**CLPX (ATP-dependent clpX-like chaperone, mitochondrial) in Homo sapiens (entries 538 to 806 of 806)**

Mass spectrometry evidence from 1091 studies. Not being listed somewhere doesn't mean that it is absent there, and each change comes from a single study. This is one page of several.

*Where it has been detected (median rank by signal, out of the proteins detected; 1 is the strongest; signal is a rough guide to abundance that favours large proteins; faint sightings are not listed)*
  left atrium; no. 2600 of 5300 (1 study)
  interventricular septum; no. 2600 of 5400 (1 study)
  peripheral blood mononuclear cells; no. 2800 of 6100 (4 studies, 2000 to 4200)
  iPSC-derived podocytes; no. 2100 of 3400 (1 study)
  CCRF-CEM cells; no. 2200 of 3600 (1 study)
  LPS141 cells; no. 2900 of 6600 (1 study)
  endothelial colony forming cells; no. 3300 of 8300 (1 study)
  IMR-90 cells; no. 3100 of 7500 (1 study)
  AML blasts; no. 2600 of 5000 (1 study)
  WaGa cells (Homo sapiens with Merkel cell polyomavirus); no. 2300 of 4200 (1 study)
  double-positive cells; no. 2700 of 5800 (1 study)
  P12-ICHIKAWA cells; no. 2100 of 3300 (1 study)
  Purkinje cells; no. 2100 of 3400 (1 study)
  urothelial tumoroids; no. 2200 of 3800 (1 study)
  intracellular in epithelial cells (Pseudomonas aeruginosa with Homo sapiens); no. 2400 of 4200 (1 study)
  LOUCY cells; no. 2200 of 3600 (1 study)
  soleus muscle; no. 2500 of 4700 (2 studies, 2100 to 2900)
  jejunal enteroids; no. 3000 of 6700 (1 study)
  medulloblastoma tumor; no. 3300 of 8300 (1 study)
  bone marrow plasma cells; no. 2600 of 4900 (2 studies, 2500 to 2600)
  Huh7 xenograft tumor (Homo sapiens with Mus musculus); no. 2400 of 4400 (1 study)
  H1975 cells; no. 2000 of 3000 (1 study)
  liver metastasis; no. 3100 of 7000 (1 study)
  esophagus; no. 2800 of 5800 (3 studies, 2300 to 3300)
  medulloblastoma; no. 3200 of 7700 (2 studies)
  HSB-2 cells; no. 2100 of 3300 (1 study)
  SK-N-BE(2)-C cells; no. 2500 of 4700 (1 study)
  cerebral organoids; no. 3000 of 6500 (6 studies, 2000 to 4000)
  coronary artery smooth muscle cells; no. 2200 of 3600 (2 studies, 2200 to 2300)
  neurons; no. 2800 of 5800 (1 study)
  differentiated neurons; no. 2100 of 3200 (1 study)
  ovarian carcinoma; no. 2500 of 4400 (1 study)
  ALL-SIL cells; no. 2100 of 3300 (1 study)
  KGN cells; no. 2400 of 4100 (3 studies, 1900 to 2400)
  pluripotent stem cell-derived neurons; no. 2400 of 4100 (1 study)
  patient-derived glioblastoma cells; no. 2400 of 4100 (1 study)
  vertebra bone marrow; no. 2800 of 5400 (1 study)
  placental villi (Homo sapiens with Zika virus); no. 2200 of 3200 (1 study)
  occipital artery; no. 2500 of 4200 (1 study)
  MDA-MB-415 cells; no. 2400 of 4000 (1 study)
  MKL-1 cells (Homo sapiens with Merkel cell polyomavirus); no. 2400 of 3900 (1 study)
  exocrine pancreas parenchyma; no. 3000 of 5900 (1 study)
  articular chondrocytes; no. 3300 of 7200 (1 study)
  bone marrow mesenchymal stromal cells; no. 2700 of 4800 (2 studies, 2600 to 2800)
  RPTEC/TERT1 cells; no. 2200 of 3300 (2 studies, 1800 to 2700)
  lung; no. 3300 of 7300 (4 studies, 1800 to 4600)
  synovial fibroblasts; no. 3100 of 6000 (1 study)
  pancreatic tumor; no. 3600 of 8200 (2 studies, 2900 to 4300)
  colorectal adenoma; no. 2900 of 5200 (2 studies, 2500 to 3200)
  adipocytes; no. 2400 of 3700 (2 studies, 1800 to 3100)
  left ventricle; no. 3100 of 6200 (3 studies, 2200 to 3200)
  aortic smooth muscle cells; no. 2900 of 5300 (1 study)
  colon mucosa; no. 2600 of 4200 (1 study)
  myocardium; no. 3100 of 6000 (1 study)
  synovial membrane; no. 3400 of 7000 (1 study)
  cortical organoids; no. 2900 of 4900 (3 studies, 2100 to 3200)
  urothelial tumor cells; no. 2500 of 3700 (1 study)
  SK-MEL-239 cells; no. 2800 of 4700 (1 study)
  mature monocyte-derived dendritic cells; no. 2600 of 3800 (1 study)
  kidney organoids; no. 2700 of 4200 (1 study)
  SK-HEP-1 cells; no. 2500 of 3600 (1 study)
  monocyte-derived mature dendritic cells; no. 2600 of 3800 (1 study)
  midbrain organoids; no. 3300 of 6300 (1 study)
  stem cell-derived cardiomyocyte aggregates; no. 2700 of 4000 (1 study)
  HEK293T cells (Homo sapiens with Severe acute respiratory syndrome coronavirus 2); no. 3100 of 5200 (1 study)
  perirhinal cortex; no. 3000 of 4900 (1 study)
  monocyte-derived mature dendritic cells (Homo sapiens with Human alphaherpesvirus 1); no. 2700 of 3900 (1 study)
  skin; no. 3200 of 5200 (1 study)
  jejunal mucosa; no. 3500 of 6400 (1 study)
  pancreatic stellate cells; no. 2900 of 4200 (1 study)
  OKF6/TERT1 cells; no. 2900 of 4100 (1 study)
  pancreas; no. 3500 of 6300 (2 studies, 3400 to 3700)
  colon; no. 3000 of 4400 (5 studies, 2100 to 3400)
  intestinal epithelial cell monolayers; no. 3300 of 5500 (1 study)
  RCC4 cells; no. 3600 of 6300 (1 study)
  heart; no. 3000 of 4400 (2 studies, 2900 to 3000)
  2-cell embryo; no. 3500 of 6100 (1 study)
  lung microvascular endothelial cells; no. 3100 of 4600 (1 study)
  skull; no. 3300 of 5100 (1 study)
  intestinal organoid monolayers (Homo sapiens with microbial community); no. 3700 of 6300 (1 study)
  germinal vesicle oocytes; no. 3600 of 6000 (1 study)
  bile duct; no. 3200 of 4600 (1 study)
  CD4+CCR6+ T cells; no. 3400 of 5000 (1 study)
  lung tumor; no. 3600 of 5700 (4 studies, 1800 to 4400)
  white matter; no. 4100 of 6900 (1 study)
  pelvis; no. 3600 of 5400 (1 study)
  iPSC-derived midbrain dopaminergic neurons; no. 4100 of 6800 (2 studies, 3700 to 4500)
  thoracic aorta; no. 4600 of 6800 (1 study)
  hippocampal graft (Homo sapiens with Mus musculus); no. 4900 of 7600 (1 study)

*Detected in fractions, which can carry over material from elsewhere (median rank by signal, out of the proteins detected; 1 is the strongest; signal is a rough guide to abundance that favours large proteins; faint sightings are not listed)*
  K562 cells, mitochondria; no. 140 of 3100 (1 study)
  SH-SY5Y cells, mitochondria; no. 150 of 3000 (1 study)
  U2OS cells, mitochondria; no. 130 of 2100 (1 study)
  HCT116 cells, mitochondria; no. 110 of 1000 (1 study)
  HAP1 cells, mitochondria; no. 250 of 2700 (1 study)
  PC-3 cells, membranes; no. 400 of 4600 (1 study)
  HEK293 cells, mitochondria; no. 340 of 2900 (7 studies, 110 to 730)
  fibroblasts, mitochondria; no. 310 of 2300 (1 study)
  K562 cells, mitochondria soluble fraction; no. 330 of 2200 (1 study)
  HEK293T cells, mitochondria; no. 400 of 2800 (3 studies, 350 to 620)
  K562 cells, lysosomal insoluble fraction; no. 480 of 3600 (1 study)
  AMO-1 cells, cell surface; no. 460 of 3000 (2 studies, 350 to 560)
  MM.1S cells, cell surface; no. 460 of 2900 (1 study)
  glioblastoma cells, mitochondria-associated membranes; no. 750 of 7500 (1 study)
  RPMI 8226 cells, cell surface; no. 510 of 3400 (1 study)
  K562 cells, lysosomes; no. 560 of 3700 (1 study)
  fibroblasts, organelles; no. 820 of 6700 (1 study)
  MOLM-13 cells, mitochondria; no. 490 of 2100 (1 study)
  fibroblasts, organelles (Homo sapiens with Murine respirovirus); no. 900 of 6700 (1 study)
  fibroblasts, nucleus; no. 950 of 6600 (1 study)
  HEK293 cells, soluble fraction; no. 790 of 4300 (1 study)
  RPE1 cells, chromatin; no. 820 of 4600 (1 study)
  HCT116 cells, cytoplasm; no. 630 of 2700 (1 study)
  BEL-1 cells, cell surface; no. 590 of 2300 (1 study)
  fibroblasts, nucleus (Homo sapiens with Murine respirovirus); no. 1000 of 6600 (1 study)
  IMR-90 cells, insoluble fraction; no. 1100 of 7300 (1 study)
  U2OS cells, mitochondrial membranes; no. 790 of 3600 (1 study)
  metastatic melanoma tissue, extracellular vesicles; no. 1000 of 6000 (1 study)
  T128 cells, cell surface; no. 720 of 2800 (1 study)
  HD-MB03 cells, nucleus; no. 630 of 2200 (1 study)
  LNCaP cells, extracellular vesicles; no. 890 of 3800 (1 study)
  HEK293 cells, polysome fractions 9-10; no. 780 of 2900 (1 study)
  HEK293 cells, nucleoplasm; no. 930 of 4000 (1 study)
  ARH-77 cells, cell surface; no. 750 of 2500 (1 study)
  Huh7 cells, cytoplasm; no. 1200 of 5700 (1 study)
  SHEP21N cells, membranes; no. 890 of 3200 (1 study)
  U2OS cells, mitochondria-enriched membranes; no. 990 of 3900 (1 study)
  HEK293F cells, microsomes; no. 960 of 3500 (1 study)
  K562 cells, NP-40-soluble fraction; no. 1200 of 5400 (1 study)
  naive pluripotent stem cells, chromatin; no. 1300 of 5600 (1 study)
  HCT116 cells, nucleus; no. 1100 of 4100 (2 studies, 990 to 1300)
  MDA-MB-231 cells, membranes; no. 1200 of 4300 (1 study)
  engineered vascular tissue, ECM-enriched extract (guanidine); no. 2000 of 7800 (1 study)

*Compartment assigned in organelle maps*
  mitochondrion; U2OS cells, NCI-H1975 cells, NCI-H2009 cells, Flp-In 293 cells, MRC-5 cells, fibroblasts, HFFF2 cells, liver, HEK293 cells, SGBS adipocytes, THP-1 cells, iNeurons, CFBE41o- cells, A549 cells

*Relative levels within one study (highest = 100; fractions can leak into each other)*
  SK-BR-3 cells 100, LCC2 cells 72, HCC1954 cells 69, MCF7 cells 67, down to HCC70 cells 54
  BEL-1 cells cell surface 100, KOPN-8 cells cell surface 78, EBV B lymphoblastoid cells cell surface 73, RS4;11 cells cell surface 62, down to SEM cells cell surface 21
  HL-60 cells 100, PLB-985 cells 52, UT-7 cells 50, KG-1 cells 50, down to MV4-11 cells 32
  SU.86.86 cells 100, KYSE-270 cells 98, TT cells 66, COR-L24 cells 35
  2102Ep cells 100, embryonic stem cells 39, foreskin fibroblasts 24
  HuH-1 cells 100, HuH-6 cells 76, Hep3B cells 69, Huh7 cells 67, down to HLF cells 33
  PANC-1 cells 100, SW1990 cells 83, AsPC-1 cells 83, MIA PaCa-2 cells 73, down to HPAC cells 43
  HuH-1 cells 100, Huh-6 cells 76, Hep3B cells 69, Huh7 cells 66, down to HLF cells 33
  fractions of neural stem cells: cytosol 100, whole 91, nucleus 49
  fractions of HEK293T cells: whole 100, SEC61b-positive ER membrane vesicles 41, microsomes 35
  fractions of MDA-MB-231 cells: motile vesicles 100, blebbisomes 41, large extracellular vesicles 17, small extracellular vesicles 2

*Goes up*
  primary human brain astrocytes cultured from healthy cortical tissue; HIV-1 and SARS-CoV-2 co-infection vs mock: 1.4x (n=3)
  primary B cells isolated from human peripheral blood and cultured; EBV infection (2 days) vs uninfected: 2.1x (n=3)
  primary B cells isolated from human peripheral blood and cultured; EBV infection (4 days) vs uninfected: 2.8x (n=3)
  primary B cells isolated from human peripheral blood and cultured; EBV infection (7 days) vs uninfected: 2.3x (n=3)
  primary B cells isolated from human peripheral blood and cultured; EBV infection (14 days) vs uninfected: 2.2x (n=3)
  primary B cells isolated from human peripheral blood and cultured; EBV infection (28 days) vs uninfected: 2.3x (n=3)
  surgically resected breast tissue from patients with triple-negative breast cancer; triple-negative breast tumor vs matched adjacent non-tumor tissue: 1.9x (n=9)
  primary chronic lymphocytic leukemia B cells from peripheral blood of patients, cultured ex vivo; 96 h after BCR stimulation vs before stimulation: 1.9x (n=6)
  extracellular matrix purified from cultured human dermal fibroblasts with inducible shRNA, treated with sorbitol; doxycycline-induced anti-PRSS35 shRNA vs anti-PRSS35 shRNA without doxycycline (DMSO): 2.7x (n=3)
  adipocytes differentiated in culture from stromal vascular fraction cells of human subcutaneous adipose tissue; rosiglitazone vs solvent control: 2.1x (n=7)
  human induced pluripotent stem cells 201B7 vs human dermal fibroblasts HDF1388 in culture; iPSC 201B7 vs parental dermal fibroblasts: 1.7x (n=3)
  human Ff-I01 iPSCs differentiated into hepatocyte-like cells in 2D culture; day 7 of differentiation vs day 0 iPSCs: 1.4x (n=3)
  human Ff-I01 iPSCs differentiated into hepatocyte-like cells in 2D culture; day 13 of differentiation vs day 0 iPSCs: 1.4x (n=3)
  human Ff-I01 iPSCs differentiated into hepatocyte-like cells in 2D culture; day 17 of differentiation vs day 0 iPSCs: 2.1x (n=2)
  fresh-frozen tumour tissue from patients with liver or bile duct cancers; hepatocellular carcinoma vs intrahepatic cholangiocarcinoma on normal liver: 2.1x (n=6)
  human LNCaP prostate cancer cells vs human RWPE-1 benign prostate epithelial cells; LNCaP prostate cancer cells vs benign RWPE-1 cells, both in MEM: 1.7x (n=3)
  human UM-Chor1 chordoma cells expressing Cas9; TBXT-inhibiting DARPin D4 vs control DARPin E3_5, both with non-targeting sgRNA: 2.2x (n=3)
  human UM-Chor1 chordoma cells expressing Cas9; TBXT-inhibiting DARPin D4 vs control DARPin E3_5, both with IGFBP3 knockout: 1.6x (n=3)

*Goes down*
  ascending colon biopsies from pediatric patients; ulcerative colitis affected area vs control: 2x (n=30)
  brain organoids derived from human induced pluripotent stem cells; prototypic OROV BeAn infection vs mock: 2.3x (n=3)
  brain organoids derived from human induced pluripotent stem cells; novel reassortant OROV infection vs mock: 2.9x (n=3)
  human BT-549 breast cancer cells vs human MCF-10A breast epithelial cells; BT-549 triple-negative breast cancer cells vs non-tumorigenic MCF-10A cells: 2.9x (n=9)
  human Calu-3 cells; SARS-CoV-2 infection (24 h) vs mock: 1.4x (n=3)
  engineered cardiac microtissues from human embryonic stem cell-derived cardiomyocytes and fibroblasts; hESC-macrophage engraftment vs no macrophages, day 3: 1.6x (n=7)
  engineered cardiac microtissues from human embryonic stem cell-derived cardiomyocytes and fibroblasts; hESC-macrophage engraftment vs no macrophages, day 14: 1.9x (n=9)
  human cerebral organoids derived from stem cells; day 25 vs day 0 of differentiation: 1.7x (n=4)
  human cerebral organoids derived from stem cells; day 43 vs day 0 of differentiation: 1.8x (n=4)
  human cerebral organoids derived from stem cells; day 70 vs day 0 of differentiation: 2x (n=4)
  human cerebral organoids derived from stem cells; day 120 vs day 0 of differentiation: 2.1x (n=4)
  10-week cortical organoids differentiated from human induced pluripotent stem cells vs human induced pluripotent stem cells (UCLiOO017-A-1 line); cortical organoids (IDMA medium) vs undifferentiated iPSCs: 3x (n=3)
  10-week cortical organoids differentiated from human induced pluripotent stem cells vs human induced pluripotent stem cells (UCLiOO017-A-1 line); cortical organoids (BrainPhys medium) vs undifferentiated iPSCs: 1.8x (n=3)
  human DU145 prostate cancer cells; GC7 vs untreated: 2.1x (n=3)
  embryoid bodies differentiated from human HS980 embryonic stem cells vs human HS980 embryonic stem cells; embryoid body differentiation vs undifferentiated stem cells: 1.4x (n=3)
  human HEK293 cells; MRPS27 knockout vs wild type: 2.6x (n=4)
  human HEK293 cells; MRPS31 knockout vs wild type: 2.5x (n=4)
  human HEK293 cells; COX6B1 knockout vs wild type: 1.6x (n=3)
  human HEK293T cells; chronic heat stress 39 °C for 4 days vs 37 °C, Hsp90α knockout: 1.5x (n=3)
  human HEK293T cells; chronic heat stress 39 °C for 1 day vs 37 °C, Hsp90β knockout: 1.5x (n=3)
  human induced pluripotent stem cells undergoing hepatogenic differentiation; day 12 of hepatogenic differentiation vs day 0 undifferentiated: 1.6x (n=4)
  immature hepatocytes (day 16 of differentiation) derived from human embryonic stem cells; HNF4A DNA-binding domain deletion vs wild type, at day 16: 1.5x (n=4)
  human HL-60 clone 15 cells; sodium butyrate (0.5 mM, 5 days) vs undifferentiated: 1.6x (n=4)
  human HT-1080 fibrosarcoma cells; elesclomol with CuCl2 vs vehicle (DMSO): 1.7x (n=3)
  human hTERT RPE-1 retinal pigment epithelial cells; ionizing radiation-induced senescence vs proliferating cells: 1.5x (n=4)
  human imBMEP-A immortalized bone marrow erythroid progenitor cells; day 7 vs day 0 of differentiation: 1.6x (n=8)
  human hiPSC-derived Ngn2-induced neurons vs human hiPSCs; Ngn2-induced neurons (18 days) vs hiPSCs: 1.9x (n=2)
  H9 human embryonic stem cells differentiating into induced neurons by NGN2 induction; day 4 vs day 0 of neuronal differentiation: 1.4x (n=2)
  H9 human embryonic stem cells differentiating into induced neurons by NGN2 induction; day 6 vs day 0 of neuronal differentiation: 1.5x (n=2)
  H9 human embryonic stem cells differentiating into induced neurons by NGN2 induction; day 8 vs day 0 of neuronal differentiation: 1.4x (n=2)
  H9 human embryonic stem cells differentiating into induced neurons by NGN2 induction; day 10 vs day 0 of neuronal differentiation: 1.4x (n=2)
  H9 human embryonic stem cells differentiating into induced neurons by NGN2 induction; day 12 vs day 0 of neuronal differentiation: 1.7x (n=2)
  human KOLF2.1J iPSCs differentiated into neurons in culture; day 28 of neuronal differentiation vs undifferentiated iPSCs: 1.7x (n=5)
  lysosomes isolated by Lyso-IP from human K562 CRISPRi cells (total lysosomal extract); MYLIP knockdown vs non-targeting control: 1.4x (n=3)
  kidney organoids differentiated from human induced pluripotent stem cells; day 34 vs day 22 of differentiation: 1.7x (n=3)
  formalin-fixed paraffin-embedded liver tissue from patients with hepatocellular carcinoma; lymphocyte-rich hepatocellular carcinoma vs adjacent normal tissue: 1.8x (n=13)
  RIPA-insoluble protein fraction of human liver tissue; severe alcohol-related hepatitis vs healthy liver: 2.5x (n=11)
  human LUHMES cells differentiated towards neurons in culture; day 15 of differentiation vs day 0, wild type: 2.1x (n=3)
  human MCF10A cells; TGF-β1 (10 days) vs untreated: 1.3x (n=2)
  human MDA-MB-231 triple-negative breast cancer cells; TR-57 (150 nM, 48 h) vs DMSO vehicle: 3.9x (n=11)
  human MDA-MB-231 breast cancer cells vs human MCF-10A breast epithelial cells; MDA-MB-231 triple-negative breast cancer cells vs non-tumorigenic MCF-10A cells: 1.9x (n=9)
  WHO grade I meningioma tumour tissue from patients; formalin-fixed paraffin-embedded vs fresh frozen preservation: 2x (n=8)
  3D neural stem cell spheroids derived from human SBAD2 iPSCs by neural induction vs human SBAD2 induced pluripotent stem cells; day 21 neural stem cells vs day 0 iPSCs: 1.7x (n=5)
  human PC3 prostate cancer cells vs human RWPE-1 benign prostate epithelial cells; PC3 prostate cancer cells vs benign RWPE-1 cells, both in MEM: 1.9x (n=3)
  human PC3 cells; compound T (48 h) vs DMSO: 1.7x (n=3)
  human ReNcell neural stem cells differentiated into neurons; day 3 vs day 0 of neuronal induction, 2D culture: 1.4x (n=2)
  human ReNcell neural stem cells differentiated into neurons; day 8 vs day 0 of neuronal induction, 2D culture: 1.7x (n=2)
  human RPE1 cells arrested in G1 with palbociclib; palbociclib 6 days vs 2 days: 1.3x (n=3)
  human SH-SY5Y neuroblastoma cells; differentiated vs undifferentiated, wild type: 1.6x (n=3)
  human U937 promonocytic cells; DON vs untreated: 1.3x (n=3)
  human U937 promonocytic cells; DON plus prostratin vs untreated: 1.4x (n=3)

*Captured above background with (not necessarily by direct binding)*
  glutathione-Sepharose pull-downs from human 293T cell lysate; GST-Spike tail (1237-1273) pull-down vs GST alone: 65x (n=3)
  anti-HA pull-downs from human A549 cells expressing HA-tagged viral proteins; HA-SARS-CoV ORF8 pull-down vs control pull-down: 2.3x (n=4)
  anti-CK1α immunoprecipitates from human cultured cells; wild-type (0 h) CK1α pull-down vs CK1α knockout: 2.6x (n=4)
  anti-CK1α immunoprecipitates from human cultured cells; wild-type (2 h) CK1α pull-down vs CK1α knockout: 2.5x (n=4)
  streptavidin pull-downs of mitochondrial fractions from human cultured cells expressing TurboID (BF) fusions; ATP5A pull-down vs mitochondrial-targeted control, empty vector, DMSO: 2.4x (n=3)
  BioID streptavidin pull-downs of BirA*-GR from human Flp-In T-REx 293 cells vs streptavidin pull-downs of BirA* control from human Flp-In T-REx 293 cells; BirA*-GR pull-down vs BirA* alone, both with dexamethasone: 5.3x (n=2)
  BioID streptavidin pull-downs of BirA*-GR from human Flp-In T-REx 293 cells vs streptavidin pull-downs of BirA* control from human Flp-In T-REx 293 cells; BirA*-GR pull-down vs BirA* alone, both vehicle-treated: 18x (n=2)
  anti-FLAG pull-downs from human FT293 cells expressing FLAG-CLPX vs anti-FLAG pull-downs from human FT293 cells expressing mitochondria-targeted FLAG-luciferase; FLAG-CLPX pull-down vs mitochondria-targeted FLAG-luciferase pull-down: 630x (n=3)
  lysosome immunoprecipitates (LysoIP, HA-tagged) from patient-derived glioblastoma stem-like cells vs FLAG-tag control immunoprecipitates from patient-derived glioblastoma stem-like cells; HA lysosome IP vs FLAG control IP, both DMSO-treated: 2.7x (n=4)
  lysosome immunoprecipitates (LysoIP, HA-tagged) from patient-derived glioblastoma stem-like cells vs FLAG-tag control immunoprecipitates from patient-derived glioblastoma stem-like cells; HA lysosome IP vs FLAG control IP, both mepazine-treated: 2.2x (n=4)
  immunoprecipitates from DSP-crosslinked human HCT116 cells; anti-Protrudin immunoprecipitation vs no-antibody control: 2.8x (n=3)
  streptavidin pull-downs of biotinylated proteins from human HCT116 cells expressing endogenous miniTurbo fusions; TOM20-miniTurbo BioID vs CPT1A-miniTurbo BioID control: 6.8x (n=2)
  streptavidin pull-downs of biotinylated proteins from human T-REx Flp-In HEK293 cells expressing ClpX fused to miniTurbo-FLAG vs streptavidin pull-downs of biotinylated proteins from human T-REx Flp-In HEK293 cells expressing miniTurbo-FLAG; ClpX-miniTurbo-FLAG vs miniTurbo-FLAG alone: 49x (n=2)
  poly(A) RNA-bound proteins from mitochondria isolated from 4-thiouridine-labelled human HEK293e cells; UV crosslinked vs non-crosslinked: quantified only in crosslinked (n=3)
  GFP-Trap pull-downs from human HEK-293 T-REx Flp-In cells; GFP-METTL9 pull-down vs GFP alone: 7.9x (n=3)
  anti-FLAG pull-downs from human HEK293 cells transfected with FLAG-tagged constructs; FLAG-POLR3B wild type pull-down vs empty FLAG vector, both with riluzole: quantified only in WT riluzole (n=3)
  anti-FLAG pull-downs from human HEK293 cells transfected with FLAG-tagged constructs; FLAG-POLR3B R103H pull-down vs empty FLAG vector, both with riluzole: quantified only in R103H riluzole (n=3)
  anti-FLAG pull-downs from human HEK293 cells transfected with FLAG-tagged constructs; FLAG-POLR3B wild type pull-down vs empty FLAG vector, 11 h: 5.2x (n=3)
  anti-FLAG pull-downs from human HEK293 cells transfected with FLAG-tagged constructs; FLAG-POLR3B R103H pull-down vs empty FLAG vector, 11 h: 3.3x (n=3)
  streptavidin pull-downs of biotinylated proteins from mitochondria of human HEK293 Flp-In T-REx cells expressing BirA* fusions; GTPBP8-BirA* vs mitochondrial targeting sequence-BirA* control: 3.8x (n=3)
  streptavidin pull-downs of biotinylated proteins from mitochondria of human HEK293 Flp-In T-REx cells expressing BirA* fusions; GTPBP8 S124A-BirA* vs mitochondrial targeting sequence-BirA* control: 3.9x (n=3)
  streptavidin pull-downs of biotin-labelled proteins from human HEK293 cells expressing mitochondrial matrix-targeted APEX2; MTS-APEX2 labelling pull-down vs negative control: 49x (n=3)
  streptavidin BioID pull-downs from mitochondria isolated from human Flp-In T-REx 293 cells expressing TOP3A-BirA*-HA vs streptavidin BioID pull-downs from mitochondria isolated from human Flp-In T-REx 293 cells expressing COX8 presequence-BirA*-HA; TOP3A-BirA*-HA BioID vs COX8 presequence-BirA*-HA BioID: 17x (n=3)
  antibody-guided proximity-labeling pull-downs from human HEK293T cells; anti-SSBP1 antibody vs control IgG: 8.4x (n=3)
  anti-HA pull-downs from human HEK293T cells transiently transfected with plasmid; HA-ACKR3 pull-down vs empty plasmid mock pull-down: 3.6x (n=3)
  streptavidin pull-downs from human HEK293T cells transiently expressing BirA* fusion proteins; BirA*-LSD1 pull-down vs BirA*-NLS: 3.9x (n=3)
  streptavidin pull-downs from human HEK293T cells transiently expressing BirA* fusion proteins; BirA*-PHF21A pull-down vs BirA*-NLS: 4.4x (n=3)
  immunoprecipitates from RIPK2-knockout human HEK293T cells transfected with RIPK2 constructs; anti-FLAG pull-down of 3xFLAG-RIPK2 vs IgG control pull-down: quantified only in RIPK2-FLAG (n=4)
  immunoprecipitates from RIPK2-knockout human HEK293T cells transfected with RIPK2 constructs; anti-FLAG pull-down of cytoplasmic (NES) 3xFLAG-RIPK2 vs IgG control pull-down: quantified only in NES RIPK2-FLAG (n=4)
  BioID streptavidin pull-downs from human HEK293T cells; TRMT112-BirA* pull-down vs BirA* alone: quantified only in TRMT112 WT (n=5)
  BioID streptavidin pull-downs from human HEK293T cells; TRMT112-BirA* pull-down vs eGFP-BirA*: quantified only in TRMT112 WT (n=5)
  Strep-Tactin XT pull-downs from human HEK293T cell lysate; E6AP-Ub conjugate pull-down vs ubiquitin bait pull-down: quantified only in E6AP-Ub bait (n=3)
  streptavidin pull-downs of biotinylated proteins from human MCF-10A breast epithelial cells stably expressing BioID fusions; NEK5-BioID pull-down vs empty-vector BioID: quantified only in NEK5-BioID (n=3)
  RIME pull-downs from human MCF-7 cells; ERα pull-down vs IgG, both DMSO-treated: quantified only in ER DMSO (n=4)
  RIME pull-downs from human MCF7 cells; anti-ER pull-down vs rabbit IgG, both Nutlin-treated: 2.6x (n=4)
  streptavidin pull-downs from a human pancreatic cell line (KP4, Suit-2 or h6c7) expressing BirA* constructs; BirA*-KRasG12V pull-down vs BirA* alone, cells on plastic dishes: 3.3x (n=3)
  anti-HA pull-downs from human SH-SY5Y cells stably expressing HA-FLAG-tagged proteins; HA-FLAG-CCNF pull-down vs HA-FLAG-TBC1D7 pull-down: 6.5x (n=3)

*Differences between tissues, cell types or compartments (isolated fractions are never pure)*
  Homo sapiens; embryonal carcinoma cells vs foreskin fibroblasts: 4.5x higher (n=3)
  Homo sapiens CD4+ T cells; membrane/organelle fraction vs cytosol, resting cells: 4.5x higher (n=3)
  Homo sapiens cultured cells; nucleus vs cytoplasm in mock-infected cells: 2.1x lower (n=4)
  Homo sapiens; fibroblasts vs iPSCs: 1.5x lower (n=3)
  Homo sapiens; foreskin fibroblasts vs H9 embryonic stem cells: 1.4x lower (n=3)
  Homo sapiens; foreskin fibroblasts vs HS980 embryonic stem cells: 1.6x lower (n=3)
  Homo sapiens foreskin fibroblasts; nuclear vs cytoplasmic fraction, mock-infected: 6.7x lower (n=3)
  Homo sapiens HEK293F cells; nuclear fraction vs cytoplasmic fraction: 2.9x lower (n=4)
  human HEK293T cells expressing cleavable epitope-tagged SEC61b; microsomes vs cell lysate: 2.9x lower (n=3)
  Homo sapiens; hepatic stellate cells vs hepatocytes: 3.8x lower (n=3)
  Homo sapiens; hiPS cells vs HEK293 cells, both carrying inducible KRAB-dCas9: 1.6x higher (n=3)
  Homo sapiens iPSC-derived cortical neurons; neurites vs somata, wild-type ZNF804A: 1.6x lower (n=5)
  Homo sapiens; liver sinusoidal endothelial cells vs hepatocytes: 3.2x lower (n=3)
  extracellular vesicles from human MDA-MB-231 breast cancer cells; MoVes vs small EVs: 55x higher (n=3)
  human neural stem cells; nucleus vs whole cell input: 1.9x lower (n=4)
  human neural stem cells; nucleus vs cytosol: 2x lower (n=4)
  Homo sapiens; RKO cells vs iPSCs: 1.6x higher (n=3)

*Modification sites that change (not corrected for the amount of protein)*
  K89 acetylation (O76031): human HAP1 cells; HDAC3 knockout with catalytically inactive HDAC3 vs wild type: 1.5x lower (n=3)
  T443 phosphorylation (O76031): human MIA PaCa-2 cells; 10% serum (10 min) vs untreated: 5.5x lower (n=4)